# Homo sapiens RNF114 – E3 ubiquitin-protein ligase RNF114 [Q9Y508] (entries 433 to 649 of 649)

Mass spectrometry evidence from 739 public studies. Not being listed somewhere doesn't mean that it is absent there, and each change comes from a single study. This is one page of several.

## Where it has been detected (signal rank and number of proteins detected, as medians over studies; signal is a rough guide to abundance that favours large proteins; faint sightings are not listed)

- Mast97 cells | no. 4500 of 8700 (1 study)
- aortic endothelial cells | no. 4500 of 8600 (1 study)
- brain endothelial cells | no. 4500 of 8500 (1 study)
- H441 cells | no. 4300 of 7700 (2 studies, 3600 to 5000)
- choroid plexus organoids | no. 3900 of 6300 (1 study)
- GSC456 glioblastoma stem cells | no. 4100 of 7000 (1 study)
- K029A cells | no. 4000 of 6600 (1 study)
- CD4+ T cells | no. 4300 of 7700 (2 studies, 3600 to 5000)
- pancreatic neuroendocrine neoplasm | no. 4100 of 7000 (1 study)
- esophagus | no. 3800 of 6000 (1 study)
- tonsil | no. 3500 of 5000 (1 study)
- cardiac organoids | no. 4000 of 6600 (1 study)
- iPSC-derived retinal pigment epithelium | no. 4300 of 7600 (1 study)
- DU145 cells | no. 3900 of 6200 (2 studies, 3800 to 4000)
- DKFZ-BT66 cells | no. 3800 of 5700 (1 study)
- cancer-associated fibroblasts | no. 4100 of 6700 (2 studies, 4000 to 4100)
- A673 cells | no. 3800 of 5900 (2 studies, 3700 to 4000)
- Calu-3 cells (Homo sapiens with Severe acute respiratory syndrome coronavirus 2) | no. 4300 of 7400 (3 studies, 2700 to 4500)
- soleus muscle | no. 3800 of 5800 (1 study)
- neurons | no. 3800 of 5800 (1 study)
- 1BR3-hTERT cells | no. 4400 of 7400 (1 study)
- kidney endothelial cells | no. 4700 of 8500 (1 study)
- MCF10A cells | no. 4400 of 7400 (3 studies, 4100 to 5000)
- embryoid bodies | no. 4300 of 7200 (1 study)
- iPSC-derived neural cells | no. 4600 of 8300 (1 study)
- kidney tubulointerstitium | no. 4200 of 6800 (1 study)
- DKFZ-BT40 cells | no. 3900 of 5600 (1 study)
- lung tumor | no. 4200 of 6600 (2 studies, 4100 to 4300)
- KYSE-270 cells | no. 4700 of 8300 (1 study)
- iPSC-derived microglia | no. 4200 of 6700 (2 studies, 4200 to 4300)
- iPSC-derived midbrain progenitor cells | no. 4200 of 6700 (1 study)
- cardiac endothelial cells | no. 4800 of 8400 (1 study)
- MDA-MB-231-LM2 cells | no. 3900 of 5600 (1 study)
- SU.86.86 cells | no. 4600 of 7900 (1 study)
- HCCLM3 cells | no. 4000 of 5800 (1 study)
- HMy2.C1R cells | no. 4600 of 7700 (1 study)
- lung endothelial cells | no. 4800 of 8500 (1 study)
- iPSC-derived dopaminergic neurons | no. 4900 of 8800 (1 study)
- enteroids | no. 4200 of 6300 (1 study)
- cultured adipocytes | no. 4100 of 6000 (1 study)
- N/TERT-1 keratinocytes | no. 4400 of 6900 (1 study)
- LNCaP AI cells | no. 4400 of 6700 (1 study)
- intestinal organoid monolayers (Homo sapiens with microbial community) | no. 4300 of 6300 (1 study)
- mesangial cells | no. 4400 of 6800 (1 study)
- HFFF2 cells (Homo sapiens with Human betaherpesvirus 5) | no. 4500 of 6800 (1 study)
- OV231 cells | no. 4600 of 7200 (1 study)
- fibroblasts (Homo sapiens with Human betaherpesvirus 5) | no. 4500 of 6900 (1 study)
- liver sinusoidal endothelial cells | no. 4700 of 6800 (1 study)
- metastatic pancreatic ductal adenocarcinoma tumor | no. 4900 of 7000 (1 study)
- mammary xenograft tumor (Homo sapiens with Mus musculus) | no. 5300 of 8100 (1 study)
- placenta barrier model | no. 5000 of 7200 (1 study)
- COR-L24 cells | no. 5500 of 8500 (1 study)
- MEL202 R625G-DEG cells | no. 5300 of 7900 (1 study)
- prefrontal cortex | no. 5800 of 8500 (1 study)

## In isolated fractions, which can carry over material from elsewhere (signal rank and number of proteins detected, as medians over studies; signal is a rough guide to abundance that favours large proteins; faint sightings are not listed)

- IMR-90 cells, insoluble fraction | no. 410 of 7300 (1 study)
- IMR-90 cells, soluble fraction | no. 950 of 7100 (1 study)
- fibroblasts, cytosol | no. 1300 of 6100 (1 study)
- fibroblasts, cytosol (Homo sapiens with Murine respirovirus) | no. 1300 of 5900 (1 study)
- naive pluripotent stem cells, chromatin | no. 1700 of 5600 (1 study)

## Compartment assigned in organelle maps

- cytosol | U2OS cells, Flp-In 293 cells, HEK293 cells, SGBS preadipocytes, THP-1 cells, A549 cells
- nucleus | NCI-H1568 cells, NCI-H2009 cells

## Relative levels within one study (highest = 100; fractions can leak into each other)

- haematopoietic and lymphoid cancer cell lines 100, breast cancer cell lines 75, upper aerodigestive tract cancer cell lines 63, skin cancer cell lines 62, down to biliary tract cancer cell lines 32
- SK-BR-3 cells 100, HCC1569 cells 64, MCF7 cells 59, HCC1937 cells 50, down to BT-549 cells 32
- BT-20 cells 100, MCF7 cells 75, HCC1419 cells 67, SUM149PT cells 67, down to CAL-51 cells 48
- HCC2157 cells 100, HCC1937 cells 72, MDA-MB-468 cells 70, HCC1599 cells 59, down to BT-549 cells 31
- induced pluripotent stem cells 100, HT-29 cells 67, RKO cells 50
- PLB-985 cells 100, Mono-Mac-6 cells 87, MM6 cells 83, PL-21 cells 83, down to HEL92.1.7 cells 31
- SK-MEL-3 cells 100, RPMI-7951 cells 60, SK-MEL-1 cells 52, G-361 cells 35, down to SH-4 cells 28
- CAL-33 cells 100, Jurkat cells 72, HEK293T cells 49, SK-N-AS cells 29
- HuH-6 cells 100, HLF cells 81, HLE cells 75, HepG2 cells 69, down to SNU-387 cells 30
- MCF7 cells 100, SK-MEL-147 cells 97, BLM cells 84, Jurkat cells 71, down to NCI-H1975 cells 46
- SW1990 cells 100, Panc 10.05 cells 67, PANC-1 cells 65, AsPC-1 cells 46, down to HPAC cells 22
- Huh-6 cells 100, HLF cells 81, HLE cells 75, HepG2 cells 69, down to SNU-387 cells 30
- CaOV3 cells 100, JHOC-5 cells 90, NIH:OVCAR-3 cells 82, KURAMOCHI cells 76, down to A2780 cells 29
- fractions of neural stem cells: cytosol 100, whole 80, nucleus 44

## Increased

- CR-1-31-B (10 nM, 36 h) vs DMSO, in BRAF-inhibitor-resistant human A375R melanoma cells selected with PLX4032: 1.6× (n=4)
- NS1 G184R vs NS1 G184 virus (dsRNA-binding mutant, F103/M106 background), in human A549 cells: 1.9× (n=6)
- influenza A virus infection (18 h) vs mock, in human A549 cells: 1.8× (n=3)
- SARS-CoV-2 infection vs mock, in primary human brain astrocytes cultured from healthy cortical tissue: 1.4× (n=3)
- HIV-1 and SARS-CoV-2 co-infection vs mock, in primary human brain astrocytes cultured from healthy cortical tissue: 1.3× (n=3)
- EBV infection (4 days) vs uninfected, in primary B cells isolated from human peripheral blood and cultured: 1.7× (n=3)
- EBV infection (7 days) vs uninfected, in primary B cells isolated from human peripheral blood and cultured: 1.6× (n=3)
- EBV infection (14 days) vs uninfected, in primary B cells isolated from human peripheral blood and cultured: 1.5× (n=3)
- EBV infection (28 days) vs uninfected, in primary B cells isolated from human peripheral blood and cultured: 1.4× (n=3)
- interferon gamma vs untreated, in human blood outgrowth endothelial cells grown in culture: 2.5× (n=3)
- interferon gamma vs untreated, in cultured human brain endothelial cells: 2.3× (n=3)
- triple-negative breast tumor vs matched adjacent non-tumor tissue, in surgically resected breast tissue from patients with triple-negative breast cancer: 1.8× (n=9)
- 3D culture vs 2D culture, in human C3A hepatocellular carcinoma cells: 1.7× (n=3)
- colorectal cancer tumor vs adjacent normal tissue, in colon tissue from colorectal cancer patients: 2.4× (n=45)
- USP18 knockout vs wild type, both treated with IFN, in human HAP1 cells: 3× (n=3)
- IFNα2a vs untreated, in USP18 knockout, in human HAP1 cells: 3.3× (n=3)
- MG132 vs untreated, in wild type, in mitochondria isolated from human HEK293 cells: 1.8× (n=3)
- C6L-deleted vs wild-type vaccinia virus infection (12 h), in human HFFF-TERT fibroblasts: 2.3× (n=3)
- MG132 (from 2 h after infection) vs no MG132, in vaccinia virus infection at 12 h, in human HFFF-TERT fibroblasts: 2.6× (n=3)
- PSTK knockout vs wild type, both treated with BSO, in human HT-1080 cells: 1.5× (n=5)
- interferon gamma vs untreated, in cultured human umbilical vein endothelial cells: 2.6× (n=3)
- day 1 vs day 0 of neuronal differentiation, in H9 human embryonic stem cells differentiating into induced neurons by NGN2 induction: 1.3× (n=2)
- ATG12 knockout vs wild type, in day-12 induced neurons derived from human H9 embryonic stem cells: 1.7× (n=3)
- pitavastatin plus GGPP vs pitavastatin alone, in BRAF-inhibitor resistant cells, in human K029A melanoma cells: 1.3× (n=3)
- interferon gamma vs untreated, in cultured human kidney endothelial cells: 2.3× (n=3)
- cisplatin-resistant vs cisplatin-sensitive, in human MDA-MB-231 triple-negative breast cancer cells: 1.9× (n=3)
- Melbourne Medium vs conventional DMEM, both in 2D culture, in human MDA-MB-231 breast cancer cells: 1.6× (n=4)
- IFN-γ (24 h) vs no IFN-γ, both with negative control siRNA, in human NCI-H1944 lung adenocarcinoma cells: 1.5× (n=3)
- IFN-γ (48 h) vs no IFN-γ, both with negative control siRNA, in human NCI-H1944 lung adenocarcinoma cells: 1.4× (n=3)
- IFN-γ (24 h) vs no IFN-γ, both with PTP4A1 siRNA, in human NCI-H1944 lung adenocarcinoma cells: 1.4× (n=3)
- 48 h after enzymatic dissociation vs undissociated monolayer, in human induced pluripotent stem cell-derived retinal pigment epithelium monolayers: 1.3× (n=3)
- palbociclib alone (enlarged) vs palbociclib plus Torin1 for 6 days, in human RPE1 cells arrested in G1 with palbociclib: 1.6× (n=3)
- MZ1-resistant vs parental, in human SUM159 breast cancer cells: 1.6× (n=4)
- Semliki Forest virus infection vs mock, in human THP-1 cells: 1.5× (n=4)
- HPF1 wild type vs HPF1 E284A re-expression, both HPF1 knockout with 20 min H2O2, in chromatin fraction of human U2OS HPF1 knockout cells: 1.7× (n=4)
- H2O2 (5 min) vs untreated, in chromatin fraction of human U2OS cells: 2.8× (n=4)
- H2O2 (20 min) vs untreated, in chromatin fraction of human U2OS cells: 9.6× (n=4)
- H2O2 (60 min) vs untreated, in chromatin fraction of human U2OS cells: 6.2× (n=4)

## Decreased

- 22Rv1 prostate cancer cells vs benign RWPE-1 cells, both in MEM, in human 22Rv1 prostate cancer cells vs human RWPE-1 benign prostate epithelial cells: 1.9× (n=3)
- osteogenic induction for 14 days vs growth medium (day 0), control shRNA cells, in human ASC/TERT1 adipose-derived mesenchymal stem cells carrying a control shRNA vector: 1.7× (n=3)
- bone marrow (immature) reticulocytes vs circulating reticulocytes, in human bone marrow reticulocytes vs human circulating reticulocytes isolated from peripheral blood: 1.9× (n=4)
- doxycycline-induced EWSR1-FLI1 knockdown vs untreated, in human CHLA-10 Ewing sarcoma cells with doxycycline-inducible EWSR1-FLI1 shRNA: 1.7× (n=3)
- doxycycline-induced EWSR1-FLI1 knockdown vs untreated, in human EW-22 Ewing sarcoma cells with doxycycline-inducible EWSR1-FLI1 shRNA: 1.7× (n=3)
- doxycycline-induced EWSR1-ERG knockdown vs untreated, in human EW-3 Ewing sarcoma cells with doxycycline-inducible EWSR1-ERG shRNA: 1.5× (n=3)
- YRDC knockdown vs control knockdown, both in high threonine medium, in human GSC456 glioblastoma stem cells: 1.7× (n=4)
- gefitinib-resistant HCC827/GR vs parental HCC827, in human HCC827 lung adenocarcinoma cells: 2.7× (n=3)
- doxycycline induction of GFP-TDP-43 wild type vs uninduced, in human HEK-293 cells with a doxycycline-inducible GFP-TDP-43 wild type transgene: 2.5× (n=4)
- day 12 of hepatogenic differentiation vs day 0 undifferentiated, in human induced pluripotent stem cells undergoing hepatogenic differentiation: 2.4× (n=4)
- day 12 of HC3X differentiation vs day 0 undifferentiated, in human induced pluripotent stem cells undergoing hepatogenic differentiation: 1.7× (n=4)
- day 20 of HC3X differentiation vs day 0 undifferentiated, in human induced pluripotent stem cells undergoing hepatogenic differentiation: 1.6× (n=4)
- simvastatin (25 µM, 48 h) vs vehicle control, in human HepG2 cells: quantified only in control (n=3, technical repeats)
- vaccinia virus 6 h vs 18 h mock, in human HFFF-TERT fibroblasts: 1.3× (n=3)
- MVA infection (12 h) vs mock-infected, in human HFFF-TERT telomerase-immortalised foreskin fibroblasts: 1.5× (n=2)
- MVA infection with cytosine arabinoside (18 h) vs mock-infected, in human HFFF-TERT telomerase-immortalised foreskin fibroblasts: 1.5× (n=2)
- narciclasine (24 h) vs DMSO, in human HMC3 microglial cells: 1.5× (n=3)
- miR-940 overexpression vs control pre-miR transfection, in human HT-1080 fibrosarcoma cells: 3× (n=4)
- RSL3 vs vehicle (DMSO), in human HT-1080 fibrosarcoma cells: 1.3× (n=3)
- day 7 vs day 0 of differentiation, in human imBMEP-A immortalized bone marrow erythroid progenitor cells: 5.2× (n=8)
- Ngn2-induced neurons (18 days) vs hiPSCs, in human hiPSC-derived Ngn2-induced neurons vs human hiPSCs: 3.1× (n=2)
- day 6 vs day 0 of neuronal differentiation, in H9 human embryonic stem cells differentiating into induced neurons by NGN2 induction: 1.7× (n=2)
- day 8 vs day 0 of neuronal differentiation, in H9 human embryonic stem cells differentiating into induced neurons by NGN2 induction: 1.4× (n=2)
- day 10 vs day 0 of neuronal differentiation, in H9 human embryonic stem cells differentiating into induced neurons by NGN2 induction: 1.5× (n=2)
- day 12 vs day 0 of neuronal differentiation, in H9 human embryonic stem cells differentiating into induced neurons by NGN2 induction: 1.7× (n=2)
- 9 days of differentiation vs undifferentiated iPSCs, in human iPSC-derived NGN2-induced glial-free excitatory neurons (igNeurons) differentiated from iPSCs: 4.4× (n=3)
- day 40 neurons vs undifferentiated iPSCs, in human iPSC-derived NGN2-induced glial-free excitatory neurons (igNeurons) differentiated from iPSCs: 5.3× (n=3)
- day 7 of neuronal induction vs undifferentiated iPSCs, in human iPSC-derived cells carrying doxycycline-inducible NGN2, cultured feeder-free: 3.6× (n=3)
- day 14 of neuronal induction vs undifferentiated iPSCs, in human iPSC-derived cells carrying doxycycline-inducible NGN2, cultured feeder-free: 3× (n=3)
- day 7 of neuronal differentiation vs undifferentiated iPSCs, in human KOLF2.1J iPSCs differentiated into neurons in culture: 3.1× (n=5)
- day 10 of neuronal differentiation vs undifferentiated iPSCs, in human KOLF2.1J iPSCs differentiated into neurons in culture: 1.9× (n=5)
- day 14 of neuronal differentiation vs undifferentiated iPSCs, in human KOLF2.1J iPSCs differentiated into neurons in culture: 2.1× (n=5)
- day 21 of neuronal differentiation vs undifferentiated iPSCs, in human KOLF2.1J iPSCs differentiated into neurons in culture: 2.4× (n=5)
- day 28 of neuronal differentiation vs undifferentiated iPSCs, in human KOLF2.1J iPSCs differentiated into neurons in culture: 2.4× (n=5)
- day 5 vs day 0 of doxycycline-induced NGN3 differentiation, in human NGN3-inducible iPSC-derived neurons (NGN3m line) differentiated in culture: 2.1× (n=3)
- day 5 vs day 3 of doxycycline-induced NGN3 differentiation, in human NGN3-inducible iPSC-derived neurons (NGN3m line) differentiated in culture: 3.1× (n=3)
- day 7 of differentiation vs day 0 iPSCs, in human Ff-I01 iPSCs differentiated into hepatocyte-like cells in 2D culture: 3× (n=3)
- day 9 of differentiation vs day 0 iPSCs, in human Ff-I01 iPSCs differentiated into hepatocyte-like cells in 2D culture: 4.3× (n=3)
- day 11 of differentiation vs day 0 iPSCs, in human Ff-I01 iPSCs differentiated into hepatocyte-like cells in 2D culture: 4.3× (n=3)
- day 13 of differentiation vs day 0 iPSCs, in human Ff-I01 iPSCs differentiated into hepatocyte-like cells in 2D culture: 3.7× (n=3); this study has 2 more such comparisons
- apical-out suspension culture vs Matrigel culture, both in differentiation medium for 6 days, in human jejunal enteroids derived from adult stem cells: 3.4× (n=4)
- PMA vs untreated, in SNORD127-inactivated cells, in human K562 cells with SNORD127 gene inactivated: 1.9× (n=3)
- PMA vs untreated, in SNORD98-inactivated cells, in human K562 cells with SNORD98 gene inactivated: 1.6× (n=4)
- PMA vs untreated, in SNORD91A-inactivated cells, in human K562 cells with SNORD91A gene inactivated: 1.6× (n=4)
- day 15 of differentiation vs day 0, wild type, in human LUHMES cells differentiated towards neurons in culture: 2.2× (n=3)
- palbociclib (7 days) vs DMSO, in serum-containing medium, in human MDA-MB-231 breast cancer cells: 1.9× (n=2)
- palbociclib (7 days) vs DMSO, serum-free medium for the last 24 h, in human MDA-MB-231 breast cancer cells: 1.4× (n=3)
- IGF1 supplementation vs none, day 3 of differentiation, in primary human myotubes differentiated in culture from skeletal muscle myoblasts in serum-free medium: 1.6× (n=4)
- day 10 vs day 1 of differentiation, without IGF1, in primary human myotubes differentiated in culture from skeletal muscle myoblasts in serum-free medium: 1.5× (n=4)
- day 10 vs day 1 of differentiation, with IGF1, in primary human myotubes differentiated in culture from skeletal muscle myoblasts in serum-free medium: 1.9× (n=4)
- doxycycline-induced EWSR1-FLI1 knockdown vs untreated, in human RD-ES Ewing sarcoma cells with doxycycline-inducible EWSR1-FLI1 shRNA: 1.9× (n=3)
- FT671 vs DMSO, undifferentiated, in human SH-SY5Y neuroblastoma cells: 2.7× (n=3)
- retinoic acid in 10% FBS for 6 days vs undifferentiated, in human SH-SY5Y neuroblastoma cells: 3× (n=3)
- retinoic acid then retinoic acid plus TPA in 10% FBS for 6 days vs undifferentiated, in human SH-SY5Y neuroblastoma cells: 2.6× (n=3)
- retinoic acid in 3% FBS for 6 days vs undifferentiated, in human SH-SY5Y neuroblastoma cells: 2.2× (n=3)
- retinoic acid then retinoic acid plus TPA in 3% FBS for 6 days vs undifferentiated, in human SH-SY5Y neuroblastoma cells: 2.3× (n=3)
- 2 days after wounding vs 1 day after wounding, in full-thickness skin biopsies from leg wounds of healthy older adults: 1.3× (n=14)
- 7 days after wounding vs 1 day after wounding, in full-thickness skin biopsies from leg wounds of healthy older adults: 1.4× (n=14)
- FB23-2 (8 µM, 24 h) vs DMSO, in patient-derived SU-DIPGXIII diffuse midline glioma cells: 1.8× (n=3)
- hypoxia vs normoxia, both at pH 7.4, in human SW1222 colorectal cancer cells: 1.6× (n=3)
- Pladienolide B (1.5 nM, 48 h) vs untreated, in human SW620 colorectal adenocarcinoma cells: 1.3× (n=3)
- MVA infection (12 h) vs mock-infected (12 h), in PMA-differentiated human THP-1 macrophages: 1.5× (n=2)
- MVA infection with cytosine arabinoside (12 h) vs mock-infected (12 h), in PMA-differentiated human THP-1 macrophages: 1.4× (n=2)
- PMA-differentiated M0 macrophages vs undifferentiated THP-1 monocytes, in PMA-differentiated human THP-1 macrophages vs human THP-1 cells: 1.6× (n=3)
- 2% DMSO vs N2B27 medium without DMSO, in human naive pluripotent stem cells differentiated in 2D culture toward trophectoderm: 1.7×
- temozolomide for 6 days vs untreated, in human U251 glioblastoma cells under continuous temozolomide treatment: 2.9× (n=5)
- olaparib vs DMSO, both ARH3 knockout with 90 min H2O2, in chromatin fraction of human U2OS ARH3 knockout cells: 2× (n=4)
- DON plus prostratin vs untreated, in human U937 promonocytic cells: 1.3× (n=3)
- TBXT-inhibiting DARPin D4 vs control DARPin E3_5, both with non-targeting sgRNA, in human UM-Chor1 chordoma cells expressing Cas9: 3× (n=3)
- TBXT-inhibiting DARPin D4 vs control DARPin E3_5, both with IGFBP3 knockout, in human UM-Chor1 chordoma cells expressing Cas9: 2.2× (n=3)

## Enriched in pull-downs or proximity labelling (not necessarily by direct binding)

- p62 pull-down vs IgG control, untreated cells, in anti-p62 immunoprecipitates from human A549 cells vs IgG control immunoprecipitates from human A549 cells: quantified only in p62 IP untreated (n=4)
- TurboID-PARP7 pull-down vs parental cells without TurboID, in streptavidin pull-downs of biotinylated proteins from human HAP1 cells: quantified only in TurboID-PARP7 (n=3)
- RPN11-tag pull-down vs untagged wild-type control, both crosslinked, in streptavidin pull-downs from human HCT116 cells: quantified only in RPN11 bait (n=2)
- Myc-BirA*-PARP-7 proximity labeling vs GFP-PARP-7 control, in NeutrAvidin pull-downs of biotinylated proteins from human HEK293T cells overexpressing PARP-7 fusion proteins: quantified only in BirA*-PARP-7 (n=2)
- ubiquitin pull-down vs empty beads, in Strep-Tactin pull-downs from human HEK293T cell lysate: quantified only in ubiquitin (n=3)
- FAM134B BiCAP pull-down vs control vector pull-down, both with Torin 1, in anti-GFP BiCAP pull-downs from human HEK293T cells co-expressing V1 and V2 constructs: quantified only in FAM134B Torin (n=3)
- nucleosome pull-down vs empty beads, in streptavidin-bead pull-downs from human HEK293T cell lysate: quantified only in nucleosome (n=3)
- chromatosome (unmodified H1.2) pull-down vs empty beads, in streptavidin-bead pull-downs from human HEK293T cell lysate: quantified only in chromatosome unmodified (n=3)
- Af1521 beads vs empty beads, with macrodomain 1 mutant PARP14 expressed, in Af1521 macrodomain pull-downs from human HEK293T cells expressing YFP-PARP14 vs empty control-bead pull-downs from human HEK293T cells expressing YFP-PARP14: 6.6× (n=5, technical repeats)
- Flag-p62 pull-down vs empty vector pull-down, in anti-Flag pull-downs from human HEK293T cells: 23× (n=3)
- MYB ChIP vs IgG ChIP, both DMSO-treated, in ChIP pull-downs of crosslinked chromatin from human Jurkat cells: quantified only in DMSO MYB (n=4)
- MYB ChIP vs IgG ChIP, both dTAG-treated, in ChIP pull-downs of crosslinked chromatin from human Jurkat cells: 2.4× (n=4)
- PARP1-GFP pull-down vs GFP alone, unirradiated, in anti-GFP pull-downs from human U2OS (FRT) cells expressing GFP-tagged proteins: 9.4× (n=4)
- PARP1-GFP pull-down vs GFP alone, both UV-C irradiated, in anti-GFP pull-downs from human U2OS (FRT) cells expressing GFP-tagged proteins: 22× (n=4)
- YFP-PML pull-down vs wild-type control pull-down, both treated with 1 uM arsenic for 2 h, in anti-GFP nanobody pull-downs from nuclear extracts of human U2OS cells: 3× (n=4)
- MX2-TurboID fusion vs TurboID released from MX2 (T2A control), no interferon, in streptavidin pull-downs of biotinylated proteins from human U87-MG cells expressing doxycycline-induced MX2 constructs with TurboID: 4.6× (n=4)
- MX2-TurboID fusion vs TurboID released from MX2 (T2A control), both infected with HSV-1, in streptavidin pull-downs of biotinylated proteins from human U87-MG cells expressing doxycycline-induced MX2 constructs with TurboID: 7.4× (n=4)

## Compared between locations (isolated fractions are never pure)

- late vs early endosomes, infected without amphotericin B, in Homo sapiens A549 cells: 2.4× higher (n=3)
- nucleus vs cytosol, resting cells, in Homo sapiens CD4+ T cells: 2.3× lower (n=3)
- membrane/organelle fraction vs cytosol, resting cells, in Homo sapiens CD4+ T cells: 2.5× lower (n=3)
- foreskin fibroblasts vs H9 embryonic stem cells, in Homo sapiens: 1.5× lower (n=3)
- foreskin fibroblasts vs HS980 embryonic stem cells, in Homo sapiens: 1.5× lower (n=3)
- nuclear fraction vs cytoplasmic fraction, in Homo sapiens HEK293F cells: 2.2× lower (n=4)
- HepG2 cells vs PH5CH hepatocytes, in Homo sapiens: 1.7× higher (n=3)
- HLE cells vs PH5CH hepatocytes, in Homo sapiens: 1.9× higher (n=3)
- HT-29 cells vs iPSCs, in Homo sapiens: 1.5× lower (n=3)
- nucleus vs cytosol, in human neural stem cells: 2.3× lower (n=4)
- hSYN1::dTomato+ neurons vs SOX2::EGFP+ progenitors at day 60, in Homo sapiens: 1.6× lower (n=3)
- hSYN1::dTomato+ neurons vs SOX2::EGFP+ progenitors at day 90, in Homo sapiens: 1.3× lower (n=3)
- hSYN1::dTomato+ neurons vs SOX2::EGFP+ progenitors at day 120, in Homo sapiens: 1.5× lower (n=3)
- RKO cells vs iPSCs, in Homo sapiens: 2× lower (n=3)

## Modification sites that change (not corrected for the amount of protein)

- K102 acetylation (Q9Y508): KANSL2 knockout vs wild type, in human JJN3 multiple myeloma cells: 1.4× higher (n=4)
- S129 phosphorylation (Q9Y508): okadaic acid vs untreated, in human retinal pigment epithelial cells: 3.6× higher (n=3)
- Y186 phosphotyrosine (pY-IP enriched phosphorylation) (Q9Y508): 100 nM midostaurin vs vehicle, in human MV4-11 leukemia cells: 3.5× lower (n=2)